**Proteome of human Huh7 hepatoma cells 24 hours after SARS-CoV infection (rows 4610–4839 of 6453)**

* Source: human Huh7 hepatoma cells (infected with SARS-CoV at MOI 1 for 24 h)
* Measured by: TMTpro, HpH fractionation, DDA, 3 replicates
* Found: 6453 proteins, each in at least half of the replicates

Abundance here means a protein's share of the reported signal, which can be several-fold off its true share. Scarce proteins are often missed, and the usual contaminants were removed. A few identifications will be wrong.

| symbol | description | organism | abundance (ppm) |
| --- | --- | --- | --- |
| HAUS5 | HAUS augmin-like complex subunit 5 | Homo sapiens | 17 |
| S | Spike glycoprotein | Severe acute respiratory syndrome coronavirus | 17 |
| SMG5 | Nonsense-mediated mRNA decay factor SMG5 | Homo sapiens | 17 |
| SETD3 | Actin-histidine N-methyltransferase | Homo sapiens | 17 |
| PPP1R9B | Neurabin-2 | Homo sapiens | 17 |
| TMEM131 | Transmembrane protein 131 | Homo sapiens | 17 |
| EIPR1 | EARP and GARP complex-interacting protein 1 | Homo sapiens | 17 |
| CHTF18 | Chromosome transmission fidelity protein 18 homolog | Homo sapiens | 17 |
| MTHFS | 5-formyltetrahydrofolate cyclo-ligase | Homo sapiens | 17 |
| GOLGA8B | Golgin subfamily A member 8B | Homo sapiens | 17 |
| MAU2 | MAU2 chromatid cohesion factor homolog | Homo sapiens | 17 |
| YIPF1 | Protein YIPF1 | Homo sapiens | 17 |
| RABL6 | Rab-like protein 6 | Homo sapiens | 17 |
| PPP6R1 | Serine/threonine-protein phosphatase 6 regulatory subunit 1 | Homo sapiens | 17 |
| WASF1 | Actin-binding protein WASF1 | Homo sapiens | 17 |
| GTF2H3 | General transcription factor IIH subunit 3 | Homo sapiens | 17 |
| FAM177A1 | Protein FAM177A1 | Homo sapiens | 17 |
| BUD13 | BUD13 homolog | Homo sapiens | 17 |
| LIMD1 | LIM domain-containing protein 1 | Homo sapiens | 17 |
| STMN4 | Stathmin-4 | Homo sapiens | 17 |
| ING3 | Inhibitor of growth protein 3 | Homo sapiens | 17 |
| PRKCD | Protein kinase C delta type | Homo sapiens | 17 |
| POLR2J | DNA-directed RNA polymerase II subunit RPB11-a | Homo sapiens | 17 |
| CPSF4 | Cleavage and polyadenylation specificity factor subunit 4 | Homo sapiens | 17 |
| GGT7 | Glutathione hydrolase 7 | Homo sapiens | 17 |
| ST7 | Suppressor of tumorigenicity 7 protein | Homo sapiens | 17 |
| SLC43A1 | Large neutral amino acids transporter small subunit 3 | Homo sapiens | 17 |
| GPX8 | Probable glutathione peroxidase 8 | Homo sapiens | 17 |
| SETDB1 | Histone-lysine N-methyltransferase SETDB1 | Homo sapiens | 17 |
| SPAG7 | Sperm-associated antigen 7 | Homo sapiens | 17 |
| MIF | Macrophage migration inhibitory factor | Homo sapiens | 17 |
| HMGXB4 | HMG domain-containing protein 4 | Homo sapiens | 17 |
| LPCAT3 | Lysophospholipid acyltransferase 5 | Homo sapiens | 17 |
| LYRM7 | Complex III assembly factor LYRM7 | Homo sapiens | 17 |
| STARD3NL | STARD3 N-terminal-like protein | Homo sapiens | 17 |
| POLR2D | DNA-directed RNA polymerase II subunit RPB4 | Homo sapiens | 17 |
| DENND4C | DENN domain-containing protein 4C | Homo sapiens | 17 |
| MEAK7 | MTOR-associated protein MEAK7 | Homo sapiens | 17 |
| PPP1CC | Serine/threonine-protein phosphatase PP1-gamma catalytic subunit | Homo sapiens | 17 |
| MAD2L1BP | MAD2L1-binding protein | Homo sapiens | 17 |
| BTD | Biotinidase | Homo sapiens | 17 |
| YIPF4 | Protein YIPF4 | Homo sapiens | 17 |
| CBR4 | 3-oxoacyl-[acyl-carrier-protein] reductase | Homo sapiens | 17 |
| PIGO | GPI ethanolamine phosphate transferase 3, catalytic subunit | Homo sapiens | 17 |
| ABHD17B | Alpha/beta hydrolase domain-containing protein 17B | Homo sapiens | 17 |
| DAXX | Death domain-associated protein 6 | Homo sapiens | 17 |
| KIF3A | Kinesin-like protein KIF3A | Homo sapiens | 17 |
| ASAP3 | Arf-GAP with SH3 domain, ANK repeat and PH domain-containing protein 3 | Homo sapiens | 17 |
| DGCR8 | Microprocessor complex subunit DGCR8 | Homo sapiens | 17 |
| SENP1 | Sentrin-specific protease 1 | Homo sapiens | 17 |
| MRFAP1 | MORF4 family-associated protein 1 | Homo sapiens | 17 |
| DHRS1 | Dehydrogenase/reductase SDR family member 1 | Homo sapiens | 17 |
| CD47 | Leukocyte surface antigen CD47 | Homo sapiens | 17 |
| WWP1 | NEDD4-like E3 ubiquitin-protein ligase WWP1 | Homo sapiens | 17 |
| TMEM63B | Mechanosensitive cation channel TMEM63B | Homo sapiens | 17 |
| UNC13B | Protein unc-13 homolog B | Homo sapiens | 17 |
| ELP4 | Elongator complex protein 4 | Homo sapiens | 17 |
| SLC44A1 | Choline transporter-like protein 1 | Homo sapiens | 17 |
| PAPOLG | Poly(A) polymerase gamma | Homo sapiens | 17 |
| RNF113A | E3 ubiquitin-protein ligase RNF113A | Homo sapiens | 17 |
| GMIP | GEM-interacting protein | Homo sapiens | 17 |
| MCRS1 | Microspherule protein 1 | Homo sapiens | 17 |
| ADGRE5 | Adhesion G protein-coupled receptor E5 | Homo sapiens | 17 |
| SULT1A3 | Sulfotransferase 1A3 | Homo sapiens | 17 |
| ABHD4 | (Lyso)-N-acylphosphatidylethanolamine lipase | Homo sapiens | 17 |
| TTC19 | Tetratricopeptide repeat protein 19, mitochondrial | Homo sapiens | 17 |
| SHOC2 | Leucine-rich repeat protein SHOC-2 | Homo sapiens | 17 |
| WRN | Bifunctional 3'-5' exonuclease/ATP-dependent helicase WRN | Homo sapiens | 17 |
| POLD3 | DNA polymerase delta subunit 3 | Homo sapiens | 17 |
| SIN3B | Paired amphipathic helix protein Sin3b | Homo sapiens | 17 |
| TCF7L2 | Transcription factor 7-like 2 | Homo sapiens | 17 |
| C4A | Complement C4-A | Homo sapiens | 17 |
| ZNF800 | Zinc finger protein 800 | Homo sapiens | 17 |
| SUCO | SUN domain-containing ossification factor | Homo sapiens | 17 |
| SUMF1 | Formylglycine-generating enzyme | Homo sapiens | 17 |
| HDDC3 | Guanosine-3',5'-bis(diphosphate) 3'-pyrophosphohydrolase MESH1 | Homo sapiens | 17 |
| ANXA1 | Annexin A1 | Homo sapiens | 17 |
| QTRT1 | Queuine tRNA-ribosyltransferase catalytic subunit 1 | Homo sapiens | 17 |
| YIPF2 | Protein YIPF2 | Homo sapiens | 17 |
| SDHAF2 | Succinate dehydrogenase assembly factor 2, mitochondrial | Homo sapiens | 17 |
| S100A4 | Protein S100-A4 | Homo sapiens | 17 |
| FGFR2 | Fibroblast growth factor receptor 2 | Homo sapiens | 17 |
| IPO8 | Importin-8 | Homo sapiens | 17 |
| SLC25A42 | Mitochondrial coenzyme A transporter SLC25A42 | Homo sapiens | 17 |
| GGA3 | ADP-ribosylation factor-binding protein GGA3 | Homo sapiens | 16 |
| FAM83G | Protein FAM83G | Homo sapiens | 16 |
| GABPA | GA-binding protein alpha chain | Homo sapiens | 16 |
| PHRF1 | PHD and RING finger domain-containing protein 1 | Homo sapiens | 16 |
| MPC1 | Mitochondrial pyruvate carrier 1 | Homo sapiens | 16 |
| TMEM237 | Transmembrane protein 237 | Homo sapiens | 16 |
| RSL24D1 | Probable ribosome biogenesis protein RLP24 | Homo sapiens | 16 |
| GGPS1 | Geranylgeranyl pyrophosphate synthase | Homo sapiens | 16 |
| PPP1R21 | Protein phosphatase 1 regulatory subunit 21 | Homo sapiens | 16 |
| SLC35F6 | Solute carrier family 35 member F6 | Homo sapiens | 16 |
| BRPF3 | Bromodomain and PHD finger-containing protein 3 | Homo sapiens | 16 |
| UBR1 | E3 ubiquitin-protein ligase UBR1 | Homo sapiens | 16 |
| STAT5B | Signal transducer and activator of transcription 5B | Homo sapiens | 16 |
| PAGR1 | PAXIP1-associated glutamate-rich protein 1 | Homo sapiens | 16 |
| GABPB1 | GA-binding protein subunit beta-1 | Homo sapiens | 16 |
| PAG1 | Phosphoprotein associated with glycosphingolipid-enriched microdomains 1 | Homo sapiens | 16 |
| AGMO | Alkylglycerol monooxygenase | Homo sapiens | 16 |
| VPS39 | Vam6/Vps39-like protein | Homo sapiens | 16 |
| SLC25A25 | Mitochondrial adenyl nucleotide antiporter SLC25A25 | Homo sapiens | 16 |
| UGGT2 | UDP-glucose:glycoprotein glucosyltransferase 2 | Homo sapiens | 16 |
| ZSCAN2 | Zinc finger and SCAN domain-containing protein 2 | Homo sapiens | 16 |
| TP53 | Cellular tumor antigen p53 | Homo sapiens | 16 |
| DCAF16 | DDB1- and CUL4-associated factor 16 | Homo sapiens | 16 |
| AFG2B | ATPase family gene 2 protein homolog B | Homo sapiens | 16 |
| NCOA2 | Nuclear receptor coactivator 2 | Homo sapiens | 16 |
| GABARAPL1 | Gamma-aminobutyric acid receptor-associated protein-like 1 | Homo sapiens | 16 |
| RAB2B | Ras-related protein Rab-2B | Homo sapiens | 16 |
| PARP12 | Protein mono-ADP-ribosyltransferase PARP12 | Homo sapiens | 16 |
| NOL12 | Nucleolar protein 12 | Homo sapiens | 16 |
| CCDC90B | Coiled-coil domain-containing protein 90B, mitochondrial | Homo sapiens | 16 |
| YRDC | Threonylcarbamoyl-AMP synthase | Homo sapiens | 16 |
| TEFM | Transcription elongation factor, mitochondrial | Homo sapiens | 16 |
| YTHDC2 | 3'-5' RNA helicase YTHDC2 | Homo sapiens | 16 |
| OTUD4 | OTU domain-containing protein 4 | Homo sapiens | 16 |
| ZZEF1 | Zinc finger ZZ-type and EF-hand domain-containing protein 1 | Homo sapiens | 16 |
| TBCC | Tubulin-specific chaperone C | Homo sapiens | 16 |
| BIN3 | Bridging integrator 3 | Homo sapiens | 16 |
| ATG2A | Autophagy-related protein 2 homolog A | Homo sapiens | 16 |
| AP1S2 | AP-1 complex subunit sigma-2 | Homo sapiens | 16 |
| NCDN | Neurochondrin | Homo sapiens | 16 |
| MASTL | Serine/threonine-protein kinase greatwall | Homo sapiens | 16 |
| KCTD10 | BTB/POZ domain-containing adapter for CUL3-mediated RhoA degradation protein 3 | Homo sapiens | 16 |
| UXS1 | UDP-glucuronic acid decarboxylase 1 | Homo sapiens | 16 |
| MAPK12 | Mitogen-activated protein kinase 12 | Homo sapiens | 16 |
| MTARC2 | Mitochondrial amidoxime reducing component 2 | Homo sapiens | 16 |
| KDELR2 | ER lumen protein-retaining receptor 2 | Homo sapiens | 16 |
| NME2P1 | Putative nucleoside diphosphate kinase | Homo sapiens | 16 |
| TRAPPC9 | Trafficking protein particle complex subunit 9 | Homo sapiens | 16 |
| NUBP2 | Cytosolic Fe-S cluster assembly factor NUBP2 | Homo sapiens | 16 |
| CYBA | Cytochrome b-245 light chain | Homo sapiens | 16 |
| INCENP | Inner centromere protein | Homo sapiens | 16 |
| PEX11B | Peroxisomal membrane protein 11B | Homo sapiens | 16 |
| RELL1 | RELT-like protein 1 | Homo sapiens | 16 |
| GSDME | Gasdermin-E | Homo sapiens | 16 |
| ISOC2 | Isochorismatase domain-containing protein 2 | Homo sapiens | 16 |
| ERBB2 | Receptor tyrosine-protein kinase erbB-2 | Homo sapiens | 16 |
| H2BC21 | Histone H2B type 2-E | Homo sapiens | 16 |
| ARGLU1 | Arginine and glutamate-rich protein 1 | Homo sapiens | 16 |
| CDCA5 | Sororin | Homo sapiens | 16 |
| ATE1 | Arginyl-tRNA--protein transferase 1 | Homo sapiens | 16 |
| FAM83H | Protein FAM83H | Homo sapiens | 16 |
| DMTN | Dematin | Homo sapiens | 15 |
| MED8 | Mediator of RNA polymerase II transcription subunit 8 | Homo sapiens | 15 |
| ZNG1B | Zinc-regulated GTPase metalloprotein activator 1B | Homo sapiens | 15 |
| TAX1BP1 | Tax1-binding protein 1 | Homo sapiens | 15 |
| TMEM9 | Proton-transporting V-type ATPase complex assembly regulator TMEM9 | Homo sapiens | 15 |
| NME3 | Nucleoside diphosphate kinase 3 | Homo sapiens | 15 |
| VPS26B | Vacuolar protein sorting-associated protein 26B | Homo sapiens | 15 |
| CCDC97 | Coiled-coil domain-containing protein 97 | Homo sapiens | 15 |
| CNNM4 | Metal transporter CNNM4 | Homo sapiens | 15 |
| TPST2 | Protein-tyrosine sulfotransferase 2 | Homo sapiens | 15 |
| CRLF1 | Cytokine receptor-like factor 1 | Homo sapiens | 15 |
| PGK2 | Phosphoglycerate kinase 2 | Homo sapiens | 15 |
| FOCAD | Focadhesin | Homo sapiens | 15 |
| CISD3 | CDGSH iron-sulfur domain-containing protein 3, mitochondrial | Homo sapiens | 15 |
| LZTS2 | Leucine zipper putative tumor suppressor 2 | Homo sapiens | 15 |
| NSL1 | Kinetochore-associated protein NSL1 homolog | Homo sapiens | 15 |
| SREK1 | Splicing regulatory glutamine/lysine-rich protein 1 | Homo sapiens | 15 |
| SLC2A6 | Solute carrier family 2, facilitated glucose transporter member 6 | Homo sapiens | 15 |
| CRYZL1 | Quinone oxidoreductase-like protein 1 | Homo sapiens | 15 |
| ZFX | Zinc finger X-chromosomal protein | Homo sapiens | 15 |
| SLC25A12 | Electrogenic aspartate/glutamate antiporter SLC25A12, mitochondrial | Homo sapiens | 15 |
| DNAJC25 | DnaJ homolog subfamily C member 25 | Homo sapiens | 15 |
| LIMD2 | LIM domain-containing protein 2 | Homo sapiens | 15 |
| LENG8 | Leukocyte receptor cluster member 8 | Homo sapiens | 15 |
| BAG5 | BAG family molecular chaperone regulator 5 | Homo sapiens | 15 |
| MAN2A2 | Alpha-mannosidase 2x | Homo sapiens | 15 |
| EXOG | Nuclease EXOG, mitochondrial | Homo sapiens | 15 |
| UGT8 | 2-hydroxyacylsphingosine 1-beta-galactosyltransferase | Homo sapiens | 15 |
| PIK3C3 | Phosphatidylinositol 3-kinase catalytic subunit type 3 | Homo sapiens | 15 |
| CEP85 | Centrosomal protein of 85 kDa | Homo sapiens | 15 |
| SREBF1 | Sterol regulatory element-binding protein 1 | Homo sapiens | 15 |
| CDX2 | Homeobox protein CDX-2 | Homo sapiens | 15 |
| PDE8A | High affinity cAMP-specific and IBMX-insensitive 3',5'-cyclic phosphodiesterase 8A | Homo sapiens | 15 |
| FBXL12 | F-box/LRR-repeat protein 12 | Homo sapiens | 15 |
| SIRT2 | NAD-dependent protein deacetylase sirtuin-2 | Homo sapiens | 15 |
| PPP2R2D | Serine/threonine-protein phosphatase 2A 55 kDa regulatory subunit B delta isoform | Homo sapiens | 15 |
| CUL7 | Cullin-7 | Homo sapiens | 15 |
| ABHD11 | sn-1-specific diacylglycerol lipase ABHD11 | Homo sapiens | 15 |
| WDR62 | WD repeat-containing protein 62 | Homo sapiens | 15 |
| TMSB10 | Thymosin beta-10 | Homo sapiens | 15 |
| RBP1 | Retinol-binding protein 1 | Homo sapiens | 15 |
| CHPF2 | Chondroitin sulfate glucuronyltransferase | Homo sapiens | 15 |
| ZFP91 | E3 ubiquitin-protein ligase ZFP91 | Homo sapiens | 15 |
| OSMR | Oncostatin-M-specific receptor subunit beta | Homo sapiens | 15 |
| SLC13A5 | Na(+)/citrate cotransporter | Homo sapiens | 15 |
| MAP7D1 | MAP7 domain-containing protein 1 | Homo sapiens | 15 |
| MRPL53 | Large ribosomal subunit protein mL53 | Homo sapiens | 15 |
| MIEF1 | Mitochondrial dynamics protein MIEF1 | Homo sapiens | 15 |
| TMLHE | Trimethyllysine dioxygenase, mitochondrial | Homo sapiens | 15 |
| P2RX4 | P2X purinoceptor 4 | Homo sapiens | 15 |
| KCTD5 | BTB/POZ domain-containing protein KCTD5 | Homo sapiens | 15 |
| RBSN | Rabenosyn-5 | Homo sapiens | 15 |
| ZNF318 | Zinc finger protein 318 | Homo sapiens | 15 |
| EPC1 | Enhancer of polycomb homolog 1 | Homo sapiens | 15 |
| PEDS1 | Plasmanylethanolamine desaturase 1 | Homo sapiens | 15 |
| REL | Proto-oncogene c-Rel | Homo sapiens | 15 |
| FRA10AC1 | Protein FRA10AC1 | Homo sapiens | 15 |
| SLC39A1 | Zinc transporter ZIP1 | Homo sapiens | 15 |
| SOWAHC | Ankyrin repeat domain-containing protein SOWAHC | Homo sapiens | 15 |
| TRAPPC2L | Trafficking protein particle complex subunit 2-like protein | Homo sapiens | 15 |
| USP3 | Ubiquitin carboxyl-terminal hydrolase 3 | Homo sapiens | 15 |
| CKMT1A | Creatine kinase U-type, mitochondrial | Homo sapiens | 15 |
| CLSTN1 | Calsyntenin-1 | Homo sapiens | 15 |
| RUFY3 | Protein RUFY3 | Homo sapiens | 15 |
| GINS2 | DNA replication complex GINS protein PSF2 | Homo sapiens | 15 |
| ATP6V1F | V-type proton ATPase subunit F | Homo sapiens | 15 |
| FAIM | Fas apoptotic inhibitory molecule 1 | Homo sapiens | 15 |
| ACVR1B | Activin receptor type-1B | Homo sapiens | 15 |
| KAT8 | Histone acetyltransferase KAT8 | Homo sapiens | 15 |
| DTX3L | E3 ubiquitin-protein ligase DTX3L | Homo sapiens | 15 |
| NAAA | N-acylethanolamine-hydrolyzing acid amidase | Homo sapiens | 15 |
| RXRB | Retinoic acid receptor RXR-beta | Homo sapiens | 15 |
| NPM3 | Nucleoplasmin-3 | Homo sapiens | 15 |
| FBXO7 | F-box only protein 7 | Homo sapiens | 15 |
| TTC5 | Tetratricopeptide repeat protein 5 | Homo sapiens | 15 |
| FAM8A1 | Protein FAM8A1 | Homo sapiens | 15 |
| CPQ | Carboxypeptidase Q | Homo sapiens | 15 |
| CCNH | Cyclin-H | Homo sapiens | 15 |
| PPP1R18 | Phostensin | Homo sapiens | 15 |
| TUT7 | Terminal uridylyltransferase 7 | Homo sapiens | 15 |
| PRKACB | cAMP-dependent protein kinase catalytic subunit beta | Homo sapiens | 15 |
| WASHC2A | WASH complex subunit 2A | Homo sapiens | 15 |
| ABHD6 | Monoacylglycerol lipase ABHD6 | Homo sapiens | 15 |
| SFXN5 | Sideroflexin-5 | Homo sapiens | 15 |
| RNPC3 | RNA-binding region-containing protein 3 | Homo sapiens | 15 |